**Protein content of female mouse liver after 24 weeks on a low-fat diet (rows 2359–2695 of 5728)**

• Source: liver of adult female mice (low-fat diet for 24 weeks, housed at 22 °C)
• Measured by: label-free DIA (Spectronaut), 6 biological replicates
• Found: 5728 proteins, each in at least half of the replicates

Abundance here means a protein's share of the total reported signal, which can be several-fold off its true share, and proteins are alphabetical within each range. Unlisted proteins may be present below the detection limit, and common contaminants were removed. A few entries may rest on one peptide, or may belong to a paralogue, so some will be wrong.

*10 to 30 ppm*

| gene | accession |
| --- | --- |
| Abcb8 | Q9CXJ4 |
| Abhd12 | Q99LR1 |
| Abhd16a | Q9Z1Q2 |
| Acbd3 | Q8BMP6 |
| Acin1 | Q9JIX8 |
| Acot9 | Q9R0X4 |
| Acyp1 | P56376 |
| Ada | P03958 |
| Afdn | Q9QZQ1 |
| Aif1 | O70200 |
| Amdhd2 | Q8JZV7 |
| Anp32e | P97822 |
| Ap3d1 | O54774 |
| Ap3s1 | Q9DCR2 |
| Apip | Q9WVQ5 |
| Arpc2 | Q9CVB6 |
| Atp8b2 | P98199 |
| Atxn2l | Q7TQH0 |
| Bag6 | Q9Z1R2 |
| Bclaf1 | Q8K019 |
| Bdh2 | Q8JZV9 |
| Bles03 | Q8VD62 |
| Bola2 | Q8BGS2 |
| Bola3 | Q8CEI1 |
| Borcs5 | Q9D920 |
| C1qb | P14106 |
| C4bpa | P08607 |
| Capg | P24452 |
| Capn1 | O35350 |
| Ccar2 | Q8VDP4 |
| Ccdc25 | Q78PG9 |
| Cd1d1 | P11609 |
| Cd2ap | Q9JLQ0 |
| Cd302 | Q9DCG2 |
| Cd38 | P56528 |
| Cdc42bpb | Q7TT50 |
| Cdk6 | Q64261 |
| Ceacam1 | P31809 |
| Cep350 | E9Q309 |
| Cfd | P03953 |
| Chmp1a | Q921W0 |
| Clpb | Q60649 |
| Clptm1 | Q8VBZ3 |
| Cnksr2 | Q80YA9 |
| Col5a1 | O88207 |
| Colec12 | Q8K4Q8 |
| Cops3 | O88543 |
| Cr1l | Q64735 |
| Csnk1a1 | Q8BK63 |
| Cstf2 | Q8BIQ5 |
| Ctsc | P97821 |
| Cwc15 | Q9JHS9 |
| Cxadr | P97792 |
| Dcaf1 | Q80TR8 |
| Dcaf11 | Q91VU6 |
| Dcaf8 | Q8N7N5 |
| Dcakd | Q8BHC4 |
| Dctn1 | O08788 |
| Ddx21 | Q9JIK5 |
| Ddx3y | Q62095 |
| Dek | Q7TNV0 |
| Dhcr7 | O88455 |
| Dhrs7b | Q99J47 |
| Diaph1 | O08808 |
| Dkc1 | Q9ESX5 |
| Dnajb4 | Q9D832 |
| Dnajc16 | Q80TN4 |
| Dnph1 | Q80VJ3 |
| Drg1 | P32233 |
| Dsg2 | O55111 |
| Dst | Q91ZU6 |
| Dync1li1 | Q8R1Q8 |
| Ecpas | Q6PDI5 |
| Ecsit | Q9QZH6 |
| Edem3 | Q2HXL6 |
| Eea1 | Q8BL66 |
| Eef1e1 | Q9D1M4 |
| Eif1 | P48024 |
| Eif4e2 | Q8BMB3 |
| Emc4 | Q9CZX9 |
| Eps15l1 | Q60902 |
| Eps8l2 | Q99K30 |
| Ergic1 | Q9DC16 |
| Erlin2 | Q8BFZ9 |
| Exd2 | Q8VEG4 |
| F9 | P16294 |
| Fam114a2 | Q8VE88 |
| Fam98b | Q80VD1 |
| Fbxo21 | Q8VDH1 |
| Fbxw11 | Q5SRY7 |
| Fcgrt | Q61559 |
| Fdx2 | Q9CPW2 |
| Fhit | O89106 |
| Fis1 | Q9CQ92 |
| Flot1 | O08917 |
| Fmc1 | Q9CR13 |
| Fxn | O35943 |
| G6pdx | Q00612 |
| Gadd45gip1 | Q9CR59 |
| Gfm2 | Q8R2Q4 |
| Gfpt1 | P47856 |
| Ggct | Q9D7X8 |
| Glb1 | P23780 |
| Gmfb | Q9CQI3 |
| Gmppa | Q922H4 |
| Gna11 | P21278 |
| Gnas | P63094 |
| Gng12 | Q9DAS9 |
| Gng5 | Q80SZ7 |
| Gns | Q8BFR4 |
| Golim4 | Q8BXA1 |
| Gpld1 | O70362 |
| Gyg1 | Q9R062 |
| Herc4 | Q6PAV2 |
| Hexa | P29416 |
| Hmox1 | P14901 |
| Hmox2 | O70252 |
| Hnrnpa1 | P49312 |
| Hnrnpul1 | Q8VDM6 |
| Hpcal1 | P62748 |
| Iba57 | Q8CAK1 |
| Icam1 | P13597 |
| Idnk | Q8R0J8 |
| Ifi204 | P0DOV2 |
| Ilf2 | Q9CXY6 |
| Impa1 | O55023 |
| Impdh2 | P24547 |
| Ipo5 | Q8BKC5 |
| Irf3 | P70671 |
| Isca2 | Q9DCB8 |
| Itga5 | P11688 |
| Itgb3 | O54890 |
| Jmy | Q9QXM1 |
| Jup | Q02257 |
| Kdsr | Q6GV12 |
| Kif13a | Q9EQW7 |
| Klc4 | Q9DBS5 |
| Kpna1 | Q60960 |
| Kpna6 | O35345 |
| Krt7 | Q9DCV7 |
| Lage3 | Q9CR70 |
| Lamtor1 | Q9CQ22 |
| Lgals8 | Q9JL15 |
| Lims1 | Q99JW4 |
| Lmf2 | Q8C3X8 |
| Lsm12 | Q9D0R8 |
| Lsm2 | O35900 |
| Lss | Q8BLN5 |
| Man2b2 | O54782 |
| Man2c1 | Q91W89 |
| Mcm4 | P49717 |
| Metap1 | Q8BP48 |
| Mfn2 | Q80U63 |
| Mgst3 | Q9CPU4 |
| Micos10 | Q7TNS2 |
| Mien1 | Q9CQ86 |
| Mob1a | Q921Y0 |
| Mocs1 | Q5RKZ7 |
| Mov10 | P23249 |
| Mpv17 | P19258 |
| Mrpl11 | Q9CQF0 |
| Mrpl15 | Q9CPR5 |
| Mrpl2 | Q9D773 |
| Mrpl22 | Q8BU88 |
| Mrpl23 | O35972 |
| Mrpl3 | Q99N95 |
| Mrpl39 | Q9JKF7 |
| Mrpl44 | Q9CY73 |
| Mrpl47 | Q8K2Y7 |
| Mrps14 | Q9CR88 |
| Mrps16 | Q9CPX7 |
| Mrps18b | Q99N84 |
| Mrps25 | Q9D125 |
| Mrps26 | Q80ZS3 |
| Mrps30 | Q9D0G0 |
| Mrps34 | Q9JIK9 |
| Myadm | O35682 |
| Mybbp1a | Q7TPV4 |
| Mycbp | Q9EQS3 |
| Myh1 | Q5SX40 |
| Myh11 | O08638 |
| Mylk | Q6PDN3 |
| Myo18a | Q9JMH9 |
| Myo6 | Q64331 |
| Nae1 | Q8VBW6 |
| Napg | Q9CWZ7 |
| Naxd | Q9CZ42 |
| Nckap1 | P28660 |
| Ndufaf1 | Q9CWX2 |
| Ndufaf3 | Q9JKL4 |
| Ndufaf4 | Q9D1H6 |
| Ndufb2 | Q9CPU2 |
| Nid1 | P10493 |
| Nme3 | Q9WV85 |
| Nmral1 | Q8K2T1 |
| Nop56 | Q9D6Z1 |
| Npc1 | O35604 |
| Nrdc | Q8BHG1 |
| Nudcd2 | Q9CQ48 |
| Nudt16 | Q6P3D0 |
| Nudt21 | Q9CQF3 |
| Nudt4 | Q8R2U6 |
| Ogfr | Q99PG2 |
| Osgep | Q8BWU5 |
| Oxnad1 | Q8VE38 |
| P2rx4 | Q9JJX6 |
| Paip1 | Q8VE62 |
| Palld | Q9ET54 |
| Palmd | Q9JHU2 |
| Parp3 | Q3ULW8 |
| Pcmt1 | P23506 |
| Pcmtd1 | P59913 |
| Pdxdc1 | Q99K01 |
| Pex11b | Q9Z210 |
| Pf4 | Q9Z126 |
| Pgghg | Q8BP56 |
| Pir | Q9D711 |
| Pla2g6 | P97819 |
| Plbd2 | Q3TCN2 |
| Pld3 | O35405 |
| Plin4 | O88492 |
| Plxnb2 | B2RXS4 |
| Pnpla8 | Q8K1N1 |
| Pnpt1 | Q8K1R3 |
| Ppox | P51175 |
| Ppp1cc | P63087 |
| Ppp2cb | P62715 |
| Ppp3ca | P63328 |
| Ppp3cb | P48453 |
| Ppp5c | Q60676 |
| Pqbp1 | Q91VJ5 |
| Prg2 | Q61878 |
| Prkch | P23298 |
| Prmt1 | Q9JIF0 |
| Ptdss1 | Q99LH2 |
| Ptpmt1 | Q66GT5 |
| Ptpn21 | Q62136 |
| Pym1 | Q8CHP5 |
| Q8R3Y5 | Q8R3Y5 |
| Q91WE4 | Q91WE4 |
| Rab17 | P35292 |
| Rabif | Q91X96 |
| Rad50 | P70388 |
| Ralb | Q9JIW9 |
| Rbbp4 | Q60972 |
| Rbbp7 | Q60973 |
| Rbm28 | Q8CGC6 |
| Rbm8a | Q9CWZ3 |
| Rbms1 | Q91W59 |
| Rcc2 | Q8BK67 |
| Rdh11 | Q9QYF1 |
| Rexo2 | Q9D8S4 |
| Rigi | Q6Q899 |
| Rmnd1 | Q8CI78 |
| Rnaset2a/Rnaset2b | C0HKG5 |
| Robo1 | O89026 |
| Rtn4ip1 | Q924D0 |
| Rufy1 | Q8BIJ7 |
| Sdr39u1 | Q5M8N4 |
| Sec16b | Q91XT4 |
| Sel1l | Q9Z2G6 |
| Selenoi | Q80TA1 |
| Selenoo | Q9DBC0 |
| Septin10 | Q8C650 |
| Sf1 | Q64213 |
| Sf3b1 | Q99NB9 |
| Sf3b6 | P59708 |
| Sh3glb1 | Q9JK48 |
| Sirt3 | Q8R104 |
| Slc25a16 | Q8C0K5 |
| Slc27a4 | Q91VE0 |
| Smu1 | Q3UKJ7 |
| Snap23 | O09044 |
| Snap29 | Q9ERB0 |
| Snrpb2 | Q9CQI7 |
| Spcs1 | Q9D958 |
| Srbd1 | Q497V5 |
| Srr | Q9QZX7 |
| Srrm2 | Q8BTI8 |
| Ssrp1 | Q08943 |
| Stat3 | P42227 |
| Stau1 | Q9Z108 |
| Steap3 | Q8CI59 |
| Stim1 | P70302 |
| Stx4 | P70452 |
| Surf1 | P09925 |
| Syvn1 | Q9DBY1 |
| Tango2 | P54797 |
| Taok1 | Q5F2E8 |
| Tbrg4 | Q91YM4 |
| Tefm | Q5SSK3 |
| Tgtp2/Tgtp1 | Q3T9E4 |
| Thbs1 | P35441 |
| Them4 | Q3UUI3 |
| Thoc7 | Q7TMY4 |
| Thumpd1 | Q99J36 |
| Timm13 | P62075 |
| Timm23 | Q9WTQ8 |
| Timm8b | P62077 |
| Tjp1 | P39447 |
| Tmem86b | Q497J1 |
| Tnks1bp1 | P58871 |
| Tns2 | Q8CGB6 |
| Top1 | Q04750 |
| Tpk1 | Q9R0M5 |
| Tpm1 | P58771 |
| Tpr | F6ZDS4 |
| Tra2b | P62996 |
| Tram1 | Q91V04 |
| Trim12a | Q99PQ1 |
| Tsg101 | Q61187 |
| Tspan9 | Q8BJU2 |
| Ttll12 | Q3UDE2 |
| U2af2 | P26369 |
| Uap1 | Q91YN5 |
| Uba5 | Q8VE47 |
| Ube2g2 | P60605 |
| Ube2z | Q3UE37 |
| Ube3a | O08759 |
| Ubl4a | P21126 |
| Uchl5 | Q9WUP7 |
| Uck1 | P52623 |
| Uros | P51163 |
| Vac14 | Q80WQ2 |
| Vmp1 | Q99KU0 |
| Vps26b | Q8C0E2 |
| Vps4b | P46467 |
| Wac | Q924H7 |
| Wasf2 | Q8BH43 |
| Wasl | Q91YD9 |
| Xpnpep3 | B7ZMP1 |
| Xpo1 | Q6P5F9 |
| Yes1 | Q04736 |
| Ythdf3 | Q8BYK6 |
| Zc3hav1 | Q3UPF5 |
| Zmpste24 | Q80W54 |
| Zscan21 | Q07231 |